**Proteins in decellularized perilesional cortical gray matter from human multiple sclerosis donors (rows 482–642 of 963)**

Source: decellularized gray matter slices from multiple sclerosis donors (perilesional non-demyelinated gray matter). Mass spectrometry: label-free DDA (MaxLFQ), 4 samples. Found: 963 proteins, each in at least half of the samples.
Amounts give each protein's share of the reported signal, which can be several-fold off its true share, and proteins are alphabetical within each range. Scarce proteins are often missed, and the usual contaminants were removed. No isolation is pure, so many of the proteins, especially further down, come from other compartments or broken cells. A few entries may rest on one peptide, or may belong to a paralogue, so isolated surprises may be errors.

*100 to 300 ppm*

- ACTR3
- AHCYL1
- AKAP12
- ANLN
- CD47
- CHCHD3
- DNM2
- INF2
- LYZ
- MAOA
- MAP2K4
- PARP1
- PDE2A
- PRKCG
- PSMC4
- RPL7
- SMC3
- TRIM2
- TUBA8
- UQCR10

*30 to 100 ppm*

- ABR
- ACAA2
- ACTR1A
- AK5
- AKR1A1
- ALDH2
- AP1B1
- AP2S1
- APOO
- ARF5
- ARHGEF2
- ARPC1A
- ATP2B3
- BDH1
- CAMKK2
- CCT8
- CKAP5
- CMPK1
- COL6A3
- COPG1
- CPNE5
- CYB5R1
- CYB5R3
- DCLK2
- DDAH1
- DDX1
- DDX3X
- DHX9
- DIRAS2
- DNAJA1
- DNAJB2
- DPP6
- DPYSL3
- DPYSL4
- DYNC1LI2
- ENO2
- EPRS1
- ETFA
- FARP1
- FMNL2
- FYN
- GABRB2
- GABRG2
- GAD2
- GANAB
- GDAP1L1
- GRIA2
- HADH
- HAGH
- HNRNPH3
- HNRNPM
- HNRNPR
- HSD17B4
- HSP90B1
- HSPA4
- HSPA4L
- HSPA9
- HSPB1
- IQSEC1
- KCNA2
- LANCL2
- LGI1
- LGI3
- LLGL1
- MACF1
- MAP1S
- MAPK3
- MPC2
- MPP2
- MT-ND4
- MT-ND5
- MTX2
- MYL6
- MYO18A
- NCEH1
- NCL
- NDUFA7
- NDUFB7
- NDUFC2
- NPEPPS
- OGDHL
- OLA1
- PCMT1
- PDCD6IP
- PFN2
- PGD
- PIN1
- PIP5K1C
- PLXNA1
- PPP2CA
- PPP2R5D
- PRKAR1A
- PRKDC
- PRPS1
- PSMC5
- PTGES3
- PTPA
- RAB1B
- RAB2A
- RAB5A
- RAB7A
- RHOB
- RNH1
- RPL10
- RPL15
- RPL3
- RPL32
- RPL6
- RPN2
- RPS16
- RPS2
- RPS3
- RPS4X
- RPS7
- RPS8
- RPS9
- RYR2
- SBF1
- SCAI
- SCCPDH
- SCN2A
- SEC22B
- SFPQ
- SLC25A1
- SLC25A25
- SRC
- SRCIN1
- SYNGR1
- SYT12
- TARDBP
- TMEM160
- TMOD2
- TMT1A
- TUBB6
- UBE2N
- UGP2
- VARS1
- WDR37
- WDR47
- WDR7
- XRCC5